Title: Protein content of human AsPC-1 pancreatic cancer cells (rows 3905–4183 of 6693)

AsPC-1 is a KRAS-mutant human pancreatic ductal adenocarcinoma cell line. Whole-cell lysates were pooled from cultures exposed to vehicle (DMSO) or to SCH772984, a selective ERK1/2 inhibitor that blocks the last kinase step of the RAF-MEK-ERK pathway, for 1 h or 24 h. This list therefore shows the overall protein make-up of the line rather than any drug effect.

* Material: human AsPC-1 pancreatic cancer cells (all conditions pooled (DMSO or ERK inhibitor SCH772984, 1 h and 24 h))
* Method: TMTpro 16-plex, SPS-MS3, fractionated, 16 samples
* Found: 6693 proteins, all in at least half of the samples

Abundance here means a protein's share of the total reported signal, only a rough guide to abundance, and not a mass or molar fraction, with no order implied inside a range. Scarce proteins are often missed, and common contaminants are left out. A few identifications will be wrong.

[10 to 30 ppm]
gene name	accession	name
AAMDC	Q9H7C9	Mth938 domain-containing protein
ABI2	Q9NYB9	Abl interactor 2
ACAD8	Q9UKU7	Isobutyryl-CoA dehydrogenase, mitochondrial
ACTR5	Q9H9F9	Actin-related protein 5
ADIRF	Q15847	Adipogenesis regulatory factor
AEBP2	Q6ZN18	Zinc finger protein AEBP2
AGFG2	O95081	Arf-GAP domain and FG repeat-containing protein 2
AGRN	O00468	Agrin
ALG13	Q9NP73	UDP-N-acetylglucosamine transferase subunit ALG13
ALG6	Q9Y672	Dolichyl pyrophosphate Man9GlcNAc2 alpha-1,3-glucosyltransferase
ANAPC2	Q9UJX6	Anaphase-promoting complex subunit 2
ANO10	Q9NW15	Anoctamin-10
APTX	Q7Z2E3	Aprataxin
ARFIP2	P53365	Arfaptin-2
ARGLU1	Q9NWB6	Arginine and glutamate-rich protein 1
ARHGAP26	Q9UNA1	Rho GTPase-activating protein 26
ARID2	Q68CP9	AT-rich interactive domain-containing protein 2
ARL8A	Q96BM9	ADP-ribosylation factor-like protein 8A
ATF7IP	Q6VMQ6	Activating transcription factor 7-interacting protein 1
ATG12	O94817	Ubiquitin-like protein ATG12
ATP5MJ	P56378	ATP synthase F(0) complex subunit j, mitochondrial
ATP6V0A2	Q9Y487	V-type proton ATPase 116 kDa subunit a 2
B3GALT5	Q9Y2C3	Beta-1,3-galactosyltransferase 5
BCOR	Q6W2J9	BCL-6 corepressor
BRAT1	Q6PJG6	Integrator complex assembly factor BRAT1
C5orf24	Q7Z6I8	UPF0461 protein C5orf24
CASP4	P49662	Caspase-4
CBR4	Q8N4T8	3-oxoacyl-[acyl-carrier-protein] reductase
CCDC134	Q9H6E4	Coiled-coil domain-containing protein 134
CCDC9	Q9Y3X0	Coiled-coil domain-containing protein 9
CD47	Q08722	Leukocyte surface antigen CD47
CDH3	P22223	Cadherin-3
CENPH	Q9H3R5	Centromere protein H
CEP135	Q66GS9	Centrosomal protein of 135 kDa
CHAC2	Q8WUX2	Glutathione-specific gamma-glutamylcyclotransferase 2
CHCHD4	Q8N4Q1	Mitochondrial intermembrane space import and assembly protein 40
CLMN	Q96JQ2	Calmin
CMC2	Q9NRP2	COX assembly mitochondrial protein 2 homolog
CMC4	P56277	Cx9C motif-containing protein 4
CNPY4	Q8N129	Protein canopy homolog 4
COG8	Q96MW5	Conserved oligomeric Golgi complex subunit 8
COIL	P38432	Coilin
COMMD10	Q9Y6G5	COMM domain-containing protein 10
COPS7A	Q9UBW8	COP9 signalosome complex subunit 7a
CORO2A	Q92828	Coronin-2A
CROCC	Q5TZA2	Rootletin
CTSV	O60911	Cathepsin L2
CTSZ	Q9UBR2	Cathepsin Z
CXorf38	Q8TB03	Uncharacterized protein CXorf38
CYP3A5	P20815	Cytochrome P450 3A5
D2HGDH	Q8N465	D-2-hydroxyglutarate dehydrogenase, mitochondrial
DAG1	Q14118	Dystroglycan 1
DCK	P27707	Deoxycytidine kinase
DCTN6	O00399	Dynactin subunit 6
DHCR7	Q9UBM7	7-dehydrocholesterol reductase
DHRS11	Q6UWP2	Dehydrogenase/reductase SDR family member 11
DHRS7	Q9Y394	Dehydrogenase/reductase SDR family member 7
DICER1	Q9UPY3	Endoribonuclease Dicer
DMAC2L	Q99766	ATP synthase subunit s, mitochondrial
DPH6	Q7L8W6	Diphthine--ammonia ligase
DUS1L	Q6P1R4	tRNA-dihydrouridine(16/17) synthase [NAD(P)(+)]-like
DYNLL2	Q96FJ2	Dynein light chain 2, cytoplasmic
EI24	O14681	Etoposide-induced protein 2.4 homolog
ELF1	P32519	ETS-related transcription factor Elf-1
ERBB2	P04626	Receptor tyrosine-protein kinase erbB-2
ESRP2	Q9H6T0	Epithelial splicing regulatory protein 2
EXOSC5	Q9NQT4	Exosome complex component RRP46
EXPH5	Q8NEV8	Exophilin-5
FAM111A	Q96PZ2	Serine protease FAM111A
FAM111B	Q6SJ93	Serine protease FAM111B
FAM118B	Q9BPY3	Protein FAM118B
FAM98B	Q52LJ0	Protein FAM98B
FAM98C	Q17RN3	Protein FAM98C
FBXW11	Q9UKB1	F-box/WD repeat-containing protein 11
FHL1	Q13642	Four and a half LIM domains protein 1
FNBP4	Q8N3X1	Formin-binding protein 4
FOXRED1	Q96CU9	FAD-dependent oxidoreductase domain-containing protein 1
FRMD8	Q9BZ67	FERM domain-containing protein 8
GATB	O75879	Glutamyl-tRNA(Gln) amidotransferase subunit B, mitochondrial
GATC	O43716	Glutamyl-tRNA(Gln) amidotransferase subunit C, mitochondrial
GEMIN4	P57678	Gem-associated protein 4
GGA2	Q9UJY4	ADP-ribosylation factor-binding protein GGA2
GGPS1	O95749	Geranylgeranyl pyrophosphate synthase
GID8	Q9NWU2	Glucose-induced degradation protein 8 homolog
GNAQ	P50148	Guanine nucleotide-binding protein G(q) subunit alpha
GRAMD1B	Q3KR37	Protein Aster-B
GTF2H2C/GTF2H2	Q6P1K8	General transcription factor IIH subunit 2-like protein
GTPBP6	O43824	Putative GTP-binding protein 6
GUSB	P08236	Beta-glucuronidase
H6PD	O95479	GDH/6PGL endoplasmic bifunctional protein
HDAC6	Q9UBN7	Protein deacetylase HDAC6
HDAC7	Q8WUI4	Histone deacetylase 7
HEXIM1	O94992	Protein HEXIM1
HIKESHI	Q53FT3	Protein Hikeshi
HMG20A	Q9NP66	High mobility group protein 20A
HPF1	Q9NWY4	Histone PARylation factor 1
HS2ST1	Q7LGA3	Heparan sulfate 2-O-sulfotransferase 1
INIP	Q9NRY2	SOSS complex subunit C
INSR	P06213	Insulin receptor
INTS11	Q5TA45	Integrator complex subunit 11
IPO8	O15397	Importin-8
IRS1	P35568	Insulin receptor substrate 1
ISY1	Q9ULR0	Pre-mRNA-splicing factor ISY1 homolog
ITFG1	Q8TB96	T-cell immunomodulatory protein
ITGB6	P18564	Integrin beta-6
JTB	O76095	Protein JTB
KAT2A	Q92830	Histone acetyltransferase KAT2A
KCNN4	O15554	Intermediate conductance calcium-activated potassium channel protein 4
KCTD3	Q9Y597	BTB/POZ domain-containing protein KCTD3
KDELR1/KDELR2	P24390	ER lumen protein-retaining receptor 1
KDM5C	P41229	Lysine-specific demethylase 5C
KGD4	P82909	Alpha-ketoglutarate dehydrogenase component 4
KIF20A	O95235	Kinesin-like protein KIF20A
LGALSL	Q3ZCW2	Galectin-related protein
LPCAT1	Q8NF37	Lysophosphatidylcholine acyltransferase 1
LSR	Q86X29	Lipolysis-stimulated lipoprotein receptor
MAN1A1	P33908	Mannosyl-oligosaccharide 1,2-alpha-mannosidase IA
MAN2B1	O00754	Lysosomal alpha-mannosidase
MAPKAPK2	P49137	MAP kinase-activated protein kinase 2
MCC	P23508	Colorectal mutant cancer protein
MCRIP1	C9JLW8	Mapk-regulated corepressor-interacting protein 1
MED8	Q96G25	Mediator of RNA polymerase II transcription subunit 8
MFAP1	P55081	Microfibrillar-associated protein 1
MFSD10	Q14728	Major facilitator superfamily domain-containing protein 10
MGAT2	Q10469	Alpha-1,6-mannosyl-glycoprotein 2-beta-N-acetylglucosaminyltransferase
MGST2	Q99735	Microsomal glutathione S-transferase 2
MIS12	Q9H081	Protein MIS12 homolog
MORF4L1	Q9UBU8	Mortality factor 4-like protein 1
MPDU1	O75352	Mannose-P-dolichol utilization defect 1 protein
MRPL4	Q9BYD3	Large ribosomal subunit protein uL4m
MRPL53	Q96EL3	Large ribosomal subunit protein mL53
MRPL55	Q7Z7F7	Large ribosomal subunit protein mL55
MTA1	Q13330	Metastasis-associated protein MTA1
MTARC2	Q969Z3	Mitochondrial amidoxime reducing component 2
MTCL2	O94964	Microtubule cross-linking factor 2
MTO1	Q9Y2Z2	5-taurinomethyluridine-[tRNA] synthase subunit MTO1, mitochondrial
MYRF	Q9Y2G1	Myelin regulatory factor
NAA35	Q5VZE5	N-alpha-acetyltransferase 35, NatC auxiliary subunit
NAB2	Q15742	NGFI-A-binding protein 2
NADSYN1	Q6IA69	Glutamine-dependent NAD(+) synthetase
NCAPH2	Q6IBW4	Condensin-2 complex subunit H2
NCOA3	Q9Y6Q9	Nuclear receptor coactivator 3
NDUFAF7	Q7L592	Protein arginine methyltransferase NDUFAF7, mitochondrial
NDUFB11	Q9NX14	NADH dehydrogenase [ubiquinone] 1 beta subcomplex subunit 11, mitochondrial
NDUFB4	O95168	NADH dehydrogenase [ubiquinone] 1 beta subcomplex subunit 4
NDUFB8	O95169	NADH dehydrogenase [ubiquinone] 1 beta subcomplex subunit 8, mitochondrial
NDUFS5	O43920	NADH dehydrogenase [ubiquinone] iron-sulfur protein 5
NFAT5	O94916	Nuclear factor of activated T-cells 5
NFATC2	Q13469	Nuclear factor of activated T-cells, cytoplasmic 2
NFS1	Q9Y697	Cysteine desulfurase
NOA1	Q8NC60	Nitric oxide-associated protein 1
NOL4L	Q96MY1	Nucleolar protein 4-like
NOP53	Q9NZM5	Ribosome biogenesis protein NOP53
NOSTRIN	Q8IVI9	Nostrin
NOTCH1	P46531	Neurogenic locus notch homolog protein 1
NPHP3	Q7Z494	Nephrocystin-3
NRBP2	Q9NSY0	Nuclear receptor-binding protein 2
NUDT1	P36639	Oxidized purine nucleoside triphosphate hydrolase
NUDT3	O95989	Diphosphoinositol polyphosphate phosphohydrolase 1
NUSAP1	Q9BXS6	Nucleolar and spindle-associated protein 1
NVL	O15381	Nuclear valosin-containing protein-like
OSBPL11	Q9BXB4	Oxysterol-binding protein-related protein 11
OTUD7B	Q6GQQ9	OTU domain-containing protein 7B
PACSIN3	Q9UKS6	Protein kinase C and casein kinase substrate in neurons protein 3
PAXBP1	Q9Y5B6	PAX3- and PAX7-binding protein 1
PCIF1	Q9H4Z3	mRNA (2'-O-methyladenosine-N(6)-)-methyltransferase
PDCD2L	Q9BRP1	Programmed cell death protein 2-like
PDCD4	Q53EL6	Programmed cell death protein 4
PGRMC2	O15173	Membrane-associated progesterone receptor component 2
PHF3	Q92576	PHD finger protein 3
PHKB	Q93100	Phosphorylase b kinase regulatory subunit beta
PHLDA2	Q53GA4	Pleckstrin homology-like domain family A member 2
PIH1D1	Q9NWS0	PIH1 domain-containing protein 1
PIP4K2A	P48426	Phosphatidylinositol 5-phosphate 4-kinase type-2 alpha
PITPNM1	O00562	Membrane-associated phosphatidylinositol transfer protein 1
PLD1	Q13393	Phospholipase D1
POLE3	Q9NRF9	DNA polymerase epsilon subunit 3
POLR2G	P62487	DNA-directed RNA polymerase II subunit RPB7
POLR2H	P52434	DNA-directed RNA polymerases I, II, and III subunit RPABC3
POMP	Q9Y244	Proteasome maturation protein
PPM1F	P49593	Protein phosphatase 1F
PPP1R11	O60927	E3 ubiquitin-protein ligase PPP1R11
PPP2R5A	Q15172	Serine/threonine-protein phosphatase 2A 56 kDa regulatory subunit alpha isoform
PPP3CC	P48454	Serine/threonine-protein phosphatase 2B catalytic subunit gamma isoform
PPP6R2	O75170	Serine/threonine-protein phosphatase 6 regulatory subunit 2
PPT1	P50897	Palmitoyl-protein thioesterase 1
PRC1	O43663	Protein regulator of cytokinesis 1
PRNP	P04156	Major prion protein
PROCR	Q9UNN8	Endothelial protein C receptor
PRPF38A	Q8NAV1	Pre-mRNA-splicing factor 38A
PRRC2B	Q5JSZ5	Protein PRRC2B
PTPN9	P43378	Tyrosine-protein phosphatase non-receptor type 9
PTRHD1	Q6GMV3	Putative peptidyl-tRNA hydrolase PTRHD1
QTRT2	Q9H974	Queuine tRNA-ribosyltransferase accessory subunit 2
RAB34	Q9BZG1	Ras-related protein Rab-34
RAB3A	P20336	Ras-related protein Rab-3A
RABL3	Q5HYI8	Rab-like protein 3
RAP1GAP2	Q684P5	Rap1 GTPase-activating protein 2
RASSF7	Q02833	Ras association domain-containing protein 7
RBM34	P42696	RNA-binding protein 34
REEP3	Q6NUK4	Receptor expression-enhancing protein 3
REEP4	Q9H6H4	Receptor expression-enhancing protein 4
RFLNA	Q6ZTI6	Refilin-A
RHOC	P08134	Rho-related GTP-binding protein RhoC
RIN2	Q8WYP3	Ras and Rab interactor 2
RINT1	Q6NUQ1	RAD50-interacting protein 1
RP9	Q8TA86	Retinitis pigmentosa 9 protein
RPP38	P78345	Ribonuclease P protein subunit p38
RRP7A	Q9Y3A4	Ribosomal RNA-processing protein 7 homolog A
RSBN1L	Q6PCB5	Lysine-specific demethylase RSBN1L
RSL24D1	Q9UHA3	Probable ribosome biogenesis protein RLP24
RUSF1	Q96GQ5	RUS family member 1
SCFD2	Q8WU76	Sec1 family domain-containing protein 2
SDCCAG8	Q86SQ7	Serologically defined colon cancer antigen 8
SEMA3B	Q13214	Semaphorin-3B
SERINC5	Q86VE9	Serine incorporator 5
SIAE	Q9HAT2	Sialate O-acetylesterase
SLC14A1	Q13336	Urea transporter 1
SLC5A6	Q9Y289	Sodium-dependent multivitamin transporter
SMARCB1	Q12824	SWI/SNF-related matrix-associated actin-dependent regulator of chromatin subfamily B member 1
SMG9	Q9H0W8	Nonsense-mediated mRNA decay factor SMG9
SMN1	Q16637	Survival motor neuron protein
SNAPC4	Q5SXM2	snRNA-activating protein complex subunit 4
SNF8	Q96H20	Vacuolar-sorting protein SNF8
SP1	P08047	Transcription factor Sp1
SPG21	Q9NZD8	Maspardin
SPIN1	Q9Y657	Spindlin-1
SPOUT1	Q5T280	28S rRNA (uridine-N(3))-methyltransferase
SRGAP2	O75044	SLIT-ROBO Rho GTPase-activating protein 2
SRPK2	P78362	SRSF protein kinase 2
SSR3	Q9UNL2	Translocon-associated protein subunit gamma
SSU72	Q9NP77	RNA polymerase II subunit A C-terminal domain phosphatase SSU72
STAMBPL1	Q96FJ0	AMSH-like protease
STAT2	P52630	Signal transducer and activator of transcription 2
STAU2	Q9NUL3	Double-stranded RNA-binding protein Staufen homolog 2
STK38	Q15208	Serine/threonine-protein kinase 38
STRN3	Q13033	Striatin-3
STX4	Q12846	Syntaxin-4
STX5	Q13190	Syntaxin-5
TAF7	Q15545	Transcription initiation factor TFIID subunit 7
TBC1D13	Q9NVG8	TBC1 domain family member 13
TIGAR	Q9NQ88	Fructose-2,6-bisphosphatase TIGAR
TIMM8A	O60220	Mitochondrial import inner membrane translocase subunit Tim8 A
TM9SF1	O15321	Transmembrane 9 superfamily member 1
TMEM120A	Q9BXJ8	Transmembrane protein 120A
TMEM14C	Q9P0S9	Transmembrane protein 14C
TMEM30A	Q9NV96	Cell cycle control protein 50A
TMEM50A	O95807	Transmembrane protein 50A
TMLHE	Q9NVH6	Trimethyllysine dioxygenase, mitochondrial
TNKS	O95271	Poly [ADP-ribose] polymerase tankyrase-1
TRAM1	Q15629	Translocating chain-associated membrane protein 1
TRMT1	Q9NXH9	tRNA (guanine(26)-N(2))-dimethyltransferase
TRMT61A	Q96FX7	tRNA (adenine(58)-N(1))-methyltransferase catalytic subunit TRMT61A
TRMU	O75648	Mitochondrial tRNA-specific 2-thiouridylase 1
TSC1	Q92574	Hamartin
TUBAL3	A6NHL2	Tubulin alpha chain-like 3
TXNRD2	Q9NNW7	Thioredoxin reductase 2, mitochondrial
TYW1/TYW1B	Q9NV66	S-adenosyl-L-methionine-dependent tRNA 4-demethylwyosine synthase TYW1
UBE2D3/UBE2D2	P61077	Ubiquitin-conjugating enzyme E2 D3
UBE2J1	Q9Y385	Ubiquitin-conjugating enzyme E2 J1
UIMC1	Q96RL1	BRCA1-A complex subunit RAP80
UXS1	Q8NBZ7	UDP-glucuronic acid decarboxylase 1
VKORC1L1	Q8N0U8	Vitamin K epoxide reductase complex subunit 1-like protein 1
VPS28	Q9UK41	Vacuolar protein sorting-associated protein 28 homolog
VPS45	Q9NRW7	Vacuolar protein sorting-associated protein 45
VRK2	Q86Y07	Serine/threonine-protein kinase VRK2
VRK3	Q8IV63	Serine/threonine-protein kinase VRK3
WASF1	Q92558	Actin-binding protein WASF1
WBP2	Q969T9	WW domain-binding protein 2
WDR77	Q9BQA1	Methylosome protein WDR77
WFS1	O76024	Wolframin
XRN1	Q8IZH2	5'-3' exoribonuclease 1
XXYLT1	Q8NBI6	Xyloside xylosyltransferase 1
ZFYVE16	Q7Z3T8	Zinc finger FYVE domain-containing protein 16
ZNF330	Q9Y3S2	Zinc finger protein 330
ZNF532	Q9HCE3	Zinc finger protein 532
ZNF706	Q9Y5V0	Zinc finger protein 706
ZNG1B/ZNG1A/ZNG1E/…	Q8IUF1	Zinc-regulated GTPase metalloprotein activator 1B
ZNHIT6	Q9NWK9	Box C/D snoRNA protein 1